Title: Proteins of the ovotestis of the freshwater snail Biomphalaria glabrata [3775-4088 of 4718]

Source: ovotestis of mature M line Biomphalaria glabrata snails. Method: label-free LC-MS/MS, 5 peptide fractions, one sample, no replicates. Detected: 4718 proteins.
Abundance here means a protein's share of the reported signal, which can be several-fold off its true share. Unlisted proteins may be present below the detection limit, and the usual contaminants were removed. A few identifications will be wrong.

  Myeloid leukemia factor 1-like isoform X2 (A0A2C9LLY2)  6.3 ppm
  FAS1 domain-containing protein (106054045) [A0A2C9M9D9]  6.3 ppm
  Protein DD3-3 (106061558) [A0A2C9KYF4]  6.3 ppm
  DH domain-containing protein (106060998) [A0A2C9JND3]  6.2 ppm
  Nudix hydrolase domain-containing protein (A0A2C9KLC4)  6.2 ppm
  CRAL-TRIO domain-containing protein (106055904) [A0A2C9LRC1]  6.2 ppm
  AB hydrolase-1 domain-containing protein (106057388) [A0A2C9LP01]  6.2 ppm
  Peptidase_M28 domain-containing protein (106074215) [A0A2C9JZK9]  6.2 ppm
  Uncharacterized protein (A0A2C9LVM8)  6.2 ppm
  WD_REPEATS_REGION domain-containing protein (106071948) [A0A2C9L7E3]  6.2 ppm
  AP_endonuc_2 domain-containing protein (106052205) [A0A2C9JFR1]  6.2 ppm
  F-box domain-containing protein (106063700) [A0A2C9JQF5]  6.2 ppm
  Ankyrin repeat and sterile alpha motif domain-containing protein 1B (A0A2C9K3C4)  6.2 ppm
  Protein FRG1 homolog (A0A2C9JDH6)  6.2 ppm
  F420_oxidored domain-containing protein (106055712) [A0A2C9LMN2]  6.2 ppm
  Uncharacterized protein (106067299) [A0A2C9JT98]  6.2 ppm
  Uncharacterized protein (106072394) [A0A2C9JXX4]  6.1 ppm
  PPIase cyclophilin-type domain-containing protein (106059255) [A0A2C9JHZ4]  6.1 ppm
  Ethanolaminephosphotransferase 1-like (106060816) [A0A2C9JHQ4]  6.1 ppm
  Inositol-polyphosphate 5-phosphatase (A0A2C9LFX2)  6.1 ppm
  Peptidoglycan-recognition protein (106053708) [A0A2C9KEQ2]  6.1 ppm
  Uncharacterized protein (106060654) [A0A2C9KU46]  6.1 ppm
  BEACH domain-containing protein (106058225) [A0A2C9KF32]  6.1 ppm
  Uncharacterized protein (106063949) [A0A2C9JQP5]  6.1 ppm
  Peroxisomal ATPase PEX6 (106061802) [A0A2C9JP29]  6.1 ppm
  Adenylate kinase 7 (106061869) [A0A2C9JP56]  6.1 ppm
  Ubiquitinyl hydrolase 1 (106056469) [A0A2C9LRS2]  6.1 ppm
  Uncharacterized protein (106067174) [A0A2C9KUQ3]  6.1 ppm
  SASA domain-containing protein (106057500) [A0A2C9KDN4]  6.1 ppm
  mitogen-activated protein kinase kinase (106069334) [A0A2C9KWX4]  6.1 ppm
  Nicotinamide-nucleotide adenylyltransferase (106074642) [A0A2C9LCH4]  6.1 ppm
  Uncharacterized protein (106055149) [A0A2C9LP26]  6.1 ppm
  Ig-like domain-containing protein (106072927) [A0A2C9LQN6]  6.1 ppm
  Transporter (106057862) [A0A2C9JKH6]  6 ppm
  AIG1-type G domain-containing protein (A0A2C9L878)  6 ppm
  Uncharacterized protein (106071195) [A0A2C9KYY0]  6 ppm
  Uncharacterized protein (A0A2C9L3C9)  6 ppm
  Uncharacterized protein (A0A2C9L1F6)  6 ppm
  PLAT domain-containing protein (A0A2C9KRW2)  6 ppm
  Uncharacterized protein (A0A2C9JS90)  6 ppm
  Carbonic anhydrase (106062110) [A0A2C9M0D6]  6 ppm
  Diacylglycerol kinase (106066884) [A0A2C9JT00]  6 ppm
  Chloride channel protein (106054258) [A0A2C9K7Z3]  6 ppm
  Protein DPCD (106079111) [A0A2C9LDV5]  6 ppm
  Uncharacterized protein LOC106078590 (106078590) [A0A2C9L948]  6 ppm
  ADP-ribosylglycohydrolase (106053571) [A0A2C9JD74]  6 ppm
  Ras-associating domain-containing protein (106051488) [A0A2C9M5Q8]  6 ppm
  Peptidase_M1 domain-containing protein (106052494) [A0A2C9LUE8]  5.9 ppm
  MFS domain-containing protein (106065663) [A0A2C9LVP0]  5.9 ppm
  Uncharacterized protein (106076976) [A0A2C9KVT6]  5.9 ppm
  AMP-binding_C domain-containing protein (106059740) [A0A2C9JM64]  5.9 ppm
  PLC-beta_C domain-containing protein (A0A2C9LQS0)  5.9 ppm
  Small-subunit processome Utp12 domain-containing protein (106078784) [A0A2C9K2H0]  5.9 ppm
  EF-hand domain-containing protein (A0A2C9M264)  5.9 ppm
  Uncharacterized protein (106063267) [A0A2C9KW62]  5.9 ppm
  Ribosome assembly factor mrt4 (106071591) [A0A2C9JX69]  5.9 ppm
  Uncharacterized protein (106057018) [A0A2C9L5S3]  5.9 ppm
  Deacetylase sirtuin-type domain-containing protein (106073429) [A0A2C9KBB0]  5.9 ppm
  Endo/exonuclease/phosphatase domain-containing protein (A0A2C9LU43)  5.9 ppm
  Receptor protein-tyrosine kinase (106061451) [A0A2C9KNR6]  5.9 ppm
  non-specific serine/threonine protein kinase (106059440) [A0A2C9KEH2]  5.9 ppm
  Anaphase-promoting complex subunit 4 WD40 domain-containing protein (106079897) [A0A2C9KP15]  5.9 ppm
  Aminotran_1_2 domain-containing protein (106071213) [A0A2C9K7H3]  5.9 ppm
  Folate gamma-glutamyl hydrolase (106066004) [A0A2C9LR61]  5.9 ppm
  Intraflagellar transport protein 27 homolog (106060744) [A0A2C9LP30]  5.9 ppm
  Microsomal prostaglandin E synthase 2 (106073550) [A0A2C9JYY9]  5.8 ppm
  Protein phosphatase inhibitor 2 (A0A2C9JDJ9)  5.8 ppm
  C2 DOCK-type domain-containing protein (106078744) [A0A2C9KYM3]  5.8 ppm
  Fibrinogen C-terminal domain-containing protein (106057371) [A0A2C9L8Z4]  5.8 ppm
  Uncharacterized protein (106055570) [A0A2C9JF18]  5.8 ppm
  DUF4704 domain-containing protein (A0A2C9K7K5)  5.8 ppm
  Serine protease 12 (106064757) [A0A2C9JRC5]  5.8 ppm
  GDP/GTP exchange factor Sec2 N-terminal domain-containing protein (106052658) [A0A2C9KBX5]  5.8 ppm
  Inositol 1,4,5-trisphosphate receptor (A0A2C9JGJ1)  5.8 ppm
  Tyrosine-protein kinase (106077622) [A0A2C9K1F9]  5.8 ppm
  GOLD domain-containing protein (106054361) [A0A2C9JDM1]  5.8 ppm
  Cleavage stimulation factor subunit 2 hinge domain-containing protein (106051689) [A0A2C9K541]  5.8 ppm
  Adenylyltransferase and sulfurtransferase MOCS3 homolog (106058092) [A0A2C9LM44]  5.8 ppm
  AIG1-type G domain-containing protein (A0A2C9JW51)  5.8 ppm
  Tetratricopeptide repeat protein 30 (106061872) [A0A2C9JP54]  5.8 ppm
  Uncharacterized protein (106077150) [A0A2C9K185]  5.8 ppm
  Methyltranfer_dom domain-containing protein (A0A2C9LCC2)  5.8 ppm
  Peroxin-14 (106067595) [A0A2C9LSM0]  5.8 ppm
  T-cell immunomodulatory protein TIP C2 domain-containing protein (106061236) [A0A2C9M6Z0]  5.8 ppm
  ADP-ribosylation factor 6 (106065494) [A0A2C9JRV3]  5.7 ppm
  Peptidyl-prolyl cis-trans isomerase (106060591) [A0A2C9JN16]  5.7 ppm
  Ig-like domain-containing protein (106054034) [A0A2C9K7D1]  5.7 ppm
  39S ribosomal protein L27, mitochondrial (106058821) [A0A2C9JLD0]  5.7 ppm
  S4 RNA-binding domain-containing protein (106060895) [A0A2C9L6X8]  5.7 ppm
  Tetraspanin (106072328) [A0A2C9LQ55]  5.7 ppm
  J domain-containing protein (A0A2C9LVY1)  5.7 ppm
  HDNR domain-containing protein (106077901) [A0A2C9KV37]  5.7 ppm
  Adenine phosphoribosyltransferase (106061811) [A0A2C9JP36]  5.7 ppm
  Methyltransf_11 domain-containing protein (106076275) [A0A2C9KBA4]  5.7 ppm
  Peptide-O-fucosyltransferase (106066012) [A0A2C9JSB3]  5.7 ppm
  Roc domain-containing protein (106060656) [A0A2C9KTS2]  5.7 ppm
  Kinesin light chain (106050208) [A0A2C9LNZ7]  5.7 ppm
  Dynein heavy chain tail domain-containing protein (A0A2C9L300)  5.7 ppm
  Cysteinyl-tRNA synthetase (106057306) [A0A2C9JDH4]  5.7 ppm
  t-SNARE coiled-coil homology domain-containing protein (106063224) [A0A2C9JQ09]  5.6 ppm
  AA_TRNA_LIGASE_II_ALA domain-containing protein (106076792) [A0A2C9LS24]  5.6 ppm
  t-SNARE coiled-coil homology domain-containing protein (106055435) [A0A2C9KBG1]  5.6 ppm
  BPTI/Kunitz inhibitor domain-containing protein (106056163) [A0A2C9JGS2]  5.6 ppm
  SRCR domain-containing protein (106051041) [A0A2C9K4M2]  5.6 ppm
  Dipeptidyl peptidase 9 (106059138) [A0A2C9JLL2]  5.6 ppm
  SH3 domain-containing protein (A0A2C9LZA7)  5.6 ppm
  VPS9 domain-containing protein (106066980) [A0A2C9JT14]  5.6 ppm
  C2H2-type domain-containing protein (A0A2C9LFI8)  5.6 ppm
  Sec3-PIP2_bind domain-containing protein (106059406) [A0A2C9K7Z6]  5.6 ppm
  Uncharacterized protein (106066050) [A0A2C9JSC1]  5.6 ppm
  Uncharacterized protein (106055289) [A0A2C9M5I8]  5.6 ppm
  PRP3 domain-containing protein (106060522) [A0A2C9LPK7]  5.6 ppm
  Uncharacterized protein (106072433) [A0A2C9KNW6]  5.6 ppm
  Protein phosphatase methylesterase 1 (A0A2C9KLV3)  5.6 ppm
  Exocyst complex component 3 (106058763) [A0A2C9M3Y4]  5.6 ppm
  Ectonucleoside triphosphate diphosphohydrolase 7-like isoform X1 (106069019) [A0A2C9JUQ7]  5.6 ppm
  Uncharacterized protein (106054991) [A0A2C9JE95]  5.6 ppm
  Hcy-binding domain-containing protein (106071688) [A0A2C9KFM8]  5.6 ppm
  Pur_ac_phosph_N domain-containing protein (106061961) [A0A2C9M7R3]  5.5 ppm
  L-serine-phosphatidylethanolamine phosphatidyltransferase (106056321) [A0A2C9JGZ8]  5.5 ppm
  Alpha integrin-like 2 (Q3YJV5)  5.5 ppm
  Uncharacterized protein (106050671) [A0A2C9K4A9]  5.5 ppm
  Tyrosine-protein phosphatase domain-containing protein (106075411) [A0A2C9LA17]  5.5 ppm
  Uncharacterized protein (A0A2C9M9G1)  5.5 ppm
  Peptidase_M13_N domain-containing protein (106063785) [A0A2C9KI27]  5.5 ppm
  Serine/threonine-protein kinase Sgk2-like isoform X1 (A0A2C9JBQ0)  5.5 ppm
  Putative exosome complex component RRP41 (106053845) [A0A2C9K718]  5.5 ppm
  Tyrosine-protein kinase ephrin type A/B receptor-like domain-containing protein (A0A2C9M5Z5)  5.5 ppm
  Dynactin subunit 6 (106057181) [A0A2C9JJI6]  5.5 ppm
  Uncharacterized protein (A0A2C9K5J5)  5.5 ppm
  Hyccin (106059791) [A0A2C9JM57]  5.5 ppm
  GDP-Man:Man(3)GlcNAc(2)-PP-Dol alpha-1,2-mannosyltransferase (A0A2C9K2Q8)  5.5 ppm
  Poly [ADP-ribose] polymerase (106060547) [A0A2C9KRG3]  5.4 ppm
  WD_REPEATS_REGION domain-containing protein (106056245) [A0A2C9JGU0]  5.4 ppm
  Phospholipase B-like (106056242) [A0A2C9JGW9]  5.4 ppm
  Rap-GAP domain-containing protein (A0A2C9JJ50)  5.4 ppm
  Uncharacterized protein (106064440) [A0A2C9M8Z1]  5.4 ppm
  t-SNARE coiled-coil homology domain-containing protein (106062899) [A0A2C9KAK9]  5.4 ppm
  Kinesin motor domain-containing protein (106055400) [A0A2C9JEX7]  5.4 ppm
  Abhydrolase_3 domain-containing protein (106053858) [A0A2C9M005]  5.4 ppm
  Uncharacterized protein (A0A2C9LCT3)  5.4 ppm
  RWD domain-containing protein (106060551) [A0A2C9LI35]  5.4 ppm
  Dual specificity protein phosphatase (106080238) [A0A2C9JCN2]  5.4 ppm
  Usp domain-containing protein (106077856) [A0A2C9LYY0]  5.4 ppm
  Ig-like domain-containing protein (106073490) [A0A2C9JYX4]  5.4 ppm
  ANK_REP_REGION domain-containing protein (106066391) [A0A2C9JSI5]  5.4 ppm
  S5 DRBM domain-containing protein (106059253) [A0A2C9M2K4]  5.4 ppm
  Trafficking protein particle complex subunit 8 (106079171) [A0A2C9M2Z0]  5.4 ppm
  ABC transporter domain-containing protein (A0A2C9MA72)  5.3 ppm
  Helicase ATP-binding domain-containing protein (106079961) [A0A2C9K3L9]  5.3 ppm
  TOG domain-containing protein (106062260) [A0A2C9KPU5]  5.3 ppm
  Perilipin (106062251) [A0A2C9M4E4]  5.3 ppm
  TPR_REGION domain-containing protein (106073560) [A0A2C9LMZ0]  5.3 ppm
  Abhydrolase_5 domain-containing protein (A0A2C9L2G9)  5.3 ppm
  Rho guanine nucleotide exchange factor 26 (A0A2C9L2U7)  5.3 ppm
  C2 domain-containing protein (106054079) [A0A2C9LUH2]  5.3 ppm
  Erf4 domain-containing protein (A0A2C9KW65)  5.3 ppm
  AIG1-type G domain-containing protein (106065857) [A0A2C9JS68]  5.3 ppm
  Phosducin domain-containing protein (106056562) [A0A2C9JID9]  5.3 ppm
  SCD domain-containing protein (A0A2C9KAG5)  5.3 ppm
  Uncharacterized protein (106060655) [A0A2C9LC30]  5.3 ppm
  Cadherin domain-containing protein (106056647) [A0A2C9KA29]  5.2 ppm
  Secernin-2 (106060465) [A0A2C9JMU6]  5.2 ppm
  LBP/BPI3.2 (A0A0G3Z7T0)  5.2 ppm
  RRM domain-containing protein (106074277) [A0A2C9M8G7]  5.2 ppm
  Lysyl-tRNA synthetase (106061035) [A0A2C9L7I7]  5.2 ppm
  Cation-transporting P-type ATPase C-terminal domain-containing protein (106052740) [A0A2C9K636]  5.2 ppm
  Sodium/potassium-transporting ATPase subunit beta (A0A2C9K8Z2)  5.2 ppm
  MAM domain-containing protein (106073369) [A0A2C9LRC4]  5.2 ppm
  mRNA cap guanine-N7 methyltransferase (106067736) [A0A2C9JTM7]  5.2 ppm
  Tetratricopeptide repeat protein 39C (106071123) [A0A2C9LQX8]  5.2 ppm
  ANK_REP_REGION domain-containing protein (106068929) [A0A2C9KSV2]  5.2 ppm
  Vacuolar-sorting protein SNF8 (106079882) [A0A2C9K3I5]  5.2 ppm
  Large ribosomal subunit protein uL18m (106061022) [A0A2C9LM71]  5.2 ppm
  Calmodulin-A-like (106063737) [A0A2C9L0V0]  5.2 ppm
  Conserved oligomeric Golgi complex subunit 6 (106051472) [A0A2C9JCY9]  5.2 ppm
  Rho GTPase-activating protein 12 (A0A2C9JJM8)  5.2 ppm
  Cytochrome P450 (A0A2C9K970)  5.2 ppm
  Importin subunit beta-1/Transportin-1-like TPR repeats domain-containing protein (106064847) [A0A2C9KRR0]  5.2 ppm
  RRM domain-containing protein (A0A2C9LH49)  5.2 ppm
  TPR_REGION domain-containing protein (106073741) [A0A2C9M819]  5.2 ppm
  Fe-S_biosyn domain-containing protein (106061113) [A0A2C9JND8]  5.2 ppm
  Cytochrome P450 (106057391) [A0A2C9LL09]  5.1 ppm
  Exportin-4 (106053009) [A0A2C9LHH4]  5.1 ppm
  Glycosyl hydrolase family 38 C-terminal domain-containing protein (A0A2C9M629)  5.1 ppm
  Uncharacterized protein (106069061) [A0A2C9LJM9]  5.1 ppm
  HMG box domain-containing protein (A0A2C9K665)  5.1 ppm
  Innexin (106055877) [A0A2C9KRZ6]  5.1 ppm
  2-Hacid_dh_C domain-containing protein (106050919) [A0A2C9M809]  5.1 ppm
  Protein kinase C (A0A2C9JGK3)  5.1 ppm
  Protein kinase C (A0A2C9MAA3)  5.1 ppm
  Vesicle-associated membrane protein 7 (106054398) [A0A2C9LTZ3]  5.1 ppm
  Dynein axonemal heavy chain 7 (A0A2C9KDB3)  5.1 ppm
  Prominin (A0A2C9KYI2)  5.1 ppm
  MAM domain-containing protein (106054423) [A0A2C9MAM3]  5.1 ppm
  Bardet-Biedl syndrome 2 protein homolog (106070432) [A0A2C9L6U9]  5.1 ppm
  F5/8 type C domain-containing protein (106063573) [A0A2C9KNJ0]  5.1 ppm
  Poly(ADP-ribose) glycohydrolase (106080030) [A0A2C9KM46]  5.1 ppm
  MAGUK p55 subfamily member 2-like (106074150) [A0A2C9JZI3]  5.1 ppm
  RCC1-like domain-containing protein (106074213) [A0A2C9JZK3]  5.1 ppm
  Uncharacterized protein (106054859) [A0A2C9K9R9]  5 ppm
  Uncharacterized protein (106063173) [A0A2C9M296]  5 ppm
  Protein-serine/threonine kinase (106075238) [A0A2C9KRG6]  5 ppm
  Protein kinase domain-containing protein (106068121) [A0A2C9JTW2]  5 ppm
  PLD phosphodiesterase domain-containing protein (A0A2C9KBE8)  5 ppm
  ANK_REP_REGION domain-containing protein (A0A2C9KA12)  5 ppm
  CCHC-type domain-containing protein (106062026) [A0A2C9KV30]  5 ppm
  Methyl-CpG binding protein (A0A0H3VB18)  5 ppm
  START domain-containing protein (106054639) [A0A2C9KZD3]  5 ppm
  Eukaryotic translation initiation factor 4E transporter (A0A2C9KJG0)  5 ppm
  Coiled-coil domain-containing protein 47 (106060457) [A0A2C9LIT9]  5 ppm
  PCI domain-containing protein (106067968) [A0A2C9M9L4]  5 ppm
  Exocyst complex component 2 (106074406) [A0A2C9LKH8]  5 ppm
  Uncharacterized protein (A0A2C9KUU1)  5 ppm
  Bcl-2-related protein A1-like (106054590) [A0A182YU15]  5 ppm
  SAM_MT_RSMB_NOP domain-containing protein (A0A2C9K2J8)  5 ppm
  Uncharacterized protein (106056884) [A0A2C9JIX4]  5 ppm
  Uncharacterized protein (106074496) [A0A2C9KVG9]  5 ppm
  Exportin-T (106065648) [A0A2C9JS11]  5 ppm
  H_lectin domain-containing protein (106080274) [A0A2C9LC68]  5 ppm
  Uncharacterized protein (106073939) [A0A2C9LI74]  4.9 ppm
  Glutaminyl-peptide cyclotransferase (106075989) [A0A2C9KZH4]  4.9 ppm
  UBA domain-containing protein (A0A2C9LES7)  4.9 ppm
  AIG1-type G domain-containing protein (106073013) [A0A2C9JYH0]  4.9 ppm
  SERPIN domain-containing protein (106063930) [A0A2C9KQ61]  4.9 ppm
  RUN domain-containing protein (A0A2C9JVE1)  4.9 ppm
  Uncharacterized protein LOC106056343 (106056343) [A0A2C9LPC2]  4.9 ppm
  Very-long-chain (3R)-3-hydroxyacyl-CoA dehydratase (A0A2C9M384)  4.9 ppm
  FERM domain-containing protein (A0A2C9L6P0)  4.9 ppm
  Extended synaptotagmin-2 (A0A2C9KI67)  4.9 ppm
  Homologous-pairing protein 2 homolog (106055363) [A0A2C9JEQ7]  4.9 ppm
  Rhomboid domain-containing protein (A0A2C9JG59)  4.9 ppm
  WD_REPEATS_REGION domain-containing protein (106079501) [A0A2C9K355]  4.9 ppm
  Medium-chain acyl-CoA ligase ACSF2, mitochondrial (106058543) [A0A2C9JL66]  4.8 ppm
  Uncharacterized protein (A0A182ZN85)  4.8 ppm
  Protein-serine O-palmitoleoyltransferase porcupine (106051375) [A0A2C9KNI0]  4.8 ppm
  Meiosis expressed gene 1 protein homolog (106064805) [A0A2C9KSP5]  4.8 ppm
  SSD domain-containing protein (106062551) [A0A2C9JPL7]  4.8 ppm
  Gamma-glutamylcyclotransferase (106072442) [A0A2C9JXZ1]  4.8 ppm
  Intraflagellar transport protein 122 homolog (106064067) [A0A2C9JQR6]  4.8 ppm
  39S ribosomal protein L17, mitochondrial (106054692) [A0A2C9JE22]  4.8 ppm
  Non-lysosomal glucosylceramidase (106066526) [A0A2C9JSR0]  4.8 ppm
  ABC-type glutathione-S-conjugate transporter (106073433) [A0A2C9KBC4]  4.8 ppm
  Lipase_3 domain-containing protein (106054933) [A0A2C9JGB7]  4.8 ppm
  Myotubularin phosphatase domain-containing protein (106078371) [A0A2C9KKJ4]  4.8 ppm
  t-SNARE coiled-coil homology domain-containing protein (106078564) [A0A2C9LDN9]  4.8 ppm
  HD domain-containing protein (106078606) [A0A2C9K255]  4.8 ppm
  Coiled-coil domain-containing protein 170 (106055479) [A0A2C9LCU0]  4.8 ppm
  Macro domain-containing protein (106052593) [A0A2C9L2F8]  4.8 ppm
  BRISC and BRCA1-A complex member 1 (106058720) [A0A2C9KMD8]  4.7 ppm
  Arginyl-tRNA--protein transferase 1 (A0A2C9JLZ4)  4.7 ppm
  Uncharacterized protein (106074732) [A0A2C9LSK0]  4.7 ppm
  Nucleoporin p58/p45 (A0A2C9LKK6)  4.7 ppm
  alpha-1,2-Mannosidase (106080124) [A0A2C9K3P4]  4.7 ppm
  Cytochrome P450 (106078831) [A0A2C9K2J9]  4.7 ppm
  A2M_N_2 domain-containing protein (106078040) [A0A2C9LLS8]  4.7 ppm
  Large ribosomal subunit protein bL21m (A0A2C9JI66)  4.7 ppm
  YitH acetyltransferase (GNAT) domain-containing protein (106068691) [A0A2C9KYA7]  4.7 ppm
  Protein kinase domain-containing protein (A0A2C9KQN0)  4.7 ppm
  Protein YIPF3 (106075080) [A0A2C9K0F6]  4.7 ppm
  Aminoacyl-tRNA hydrolase (106067541) [A0A2C9JTF3]  4.7 ppm
  DUF2428 domain-containing protein (106056962) [A0A2C9L3N9]  4.7 ppm
  CCR4-NOT transcription complex subunit 9 (A0A2C9LJD5)  4.7 ppm
  Cilia- and flagella-associated protein 300 (A0A2C9JF47)  4.7 ppm
  small monomeric GTPase (106060994) [A0A2C9JNC7]  4.7 ppm
  Uncharacterized protein (106053673) [A0A2C9K6W3]  4.7 ppm
  UBC core domain-containing protein (106063016) [A0A2C9KZ10]  4.7 ppm
  RING-type E3 ubiquitin transferase (106065911) [A0A2C9L8K4]  4.7 ppm
  Uncharacterized protein (106054621) [A0A2C9KA67]  4.7 ppm
  Endoplasmic reticulum vesicle transporter C-terminal domain-containing protein (106074567) [A0A2C9L3M1]  4.7 ppm
  Protein kinase domain-containing protein (106063425) [A0A2C9M8E0]  4.7 ppm
  HYLS1_C domain-containing protein (A0A2C9M834)  4.6 ppm
  Uncharacterized protein (A0A2C9JRH5)  4.6 ppm
  Protein kintoun (106051263) [A0A2C9K4S8]  4.6 ppm
  Equilibrative nucleobase transporter 1-like (106072539) [A0A2C9LC12]  4.6 ppm
  Expansin-like EG45 domain-containing protein (A0A2C9LC39)  4.6 ppm
  Leucine--tRNA ligase (106068320) [A0A2C9KVE6]  4.6 ppm
  Uncharacterized protein (106070924) [A0A2C9LA55]  4.6 ppm
  WAPL domain-containing protein (106076105) [A0A2C9LEU3]  4.6 ppm
  CWF19-like protein 1 (106071613) [A0A2C9KJ46]  4.6 ppm
  COesterase domain-containing protein (106053816) [A0A2C9K747]  4.6 ppm
  Tyrosine-protein kinase receptor (A0A2C9M9W7)  4.6 ppm
  Protein kinase domain-containing protein (106052769) [A0A2C9L3K9]  4.6 ppm
  Protein misato homolog 1 (106074181) [A0A2C9KDH9]  4.6 ppm
  RNB domain-containing protein (106072520) [A0A2C9KWS8]  4.6 ppm
  DHHA2 domain-containing protein (106073143) [A0A2C9KKK0]  4.6 ppm
  Kinesin-like protein (A0A2C9KB21)  4.6 ppm
  Elongator complex protein 1 (106079975) [A0A2C9M037]  4.6 ppm
  DNA/RNA-binding domain-containing protein (106074733) [A0A2C9M922]  4.6 ppm
  Carboxypeptidase D (106062212) [A0A2C9JPE9]  4.6 ppm
  Tetraspanin (106055213) [A0A2C9JEK8]  4.6 ppm
  CAP-Gly domain-containing protein (106053395) [A0A2C9K6P3]  4.6 ppm
  Rhodanese domain-containing protein (A0A2C9KPW0)  4.6 ppm
  Protein polybromo-1-like isoform X2 (A0A2C9K5Q8)  4.6 ppm
  Cytochrome b5 heme-binding domain-containing protein (A0A2C9JSS1)  4.6 ppm
  Uncharacterized protein (106074335) [A0A2C9JZN7]  4.6 ppm
  Ig-like domain-containing protein (A0A2C9LY43)  4.6 ppm
  Fibroblast growth factor receptor (A0A2C9JXH5)  4.5 ppm
  ADP-ribosylation factor-like protein 6 (106078925) [A0A2C9K2P1]  4.5 ppm
  Tyrosine--tRNA ligase (106078572) [A0A2C9M0K4]  4.5 ppm
  Uncharacterized protein (106071900) [A0A2C9L7P7]  4.5 ppm
  C-type lectin domain-containing protein (106053108) [A0A2C9K987]  4.5 ppm
  Tyrosine-protein phosphatase (A0A2C9K4N0)  4.5 ppm
  RH1 domain-containing protein (106073136) [A0A2C9JYJ8]  4.5 ppm
  Pyr_redox_2 domain-containing protein (A0A2C9JGD6)  4.5 ppm
  Myotubularin-related protein 13 (106074750) [A0A2C9K031]  4.5 ppm
  Arylamine N-acetyltransferase (A0A2C9M610)  4.5 ppm
  28S ribosomal protein S24, mitochondrial-like (106060035) [A0A2C9JMD2]  4.5 ppm
  Amine oxidase (106074955) [A0A2C9L6L1]  4.5 ppm
  Uncharacterized protein (106062762) [A0A2C9KD05]  4.5 ppm
  Protein YIPF (A0A2C9LVT8)  4.5 ppm
  Molybdopterin synthase catalytic subunit (106072984) [A0A2C9JYG9]  4.5 ppm
  MFS domain-containing protein (A0A2C9JXK8)  4.4 ppm
  diacylglycerol cholinephosphotransferase (106078181) [A0A2C9K1R1]  4.4 ppm